# PC 12:0_18:2

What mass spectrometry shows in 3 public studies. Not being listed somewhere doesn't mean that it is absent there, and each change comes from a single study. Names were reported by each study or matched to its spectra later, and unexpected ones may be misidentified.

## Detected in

  MCF-7 cells (Homo sapiens); 1 study
  T-47D cells (Homo sapiens); 1 study
  A549 cells (Homo sapiens); 1 study
  white adipose tissue (Myotis lucifugus); 1 study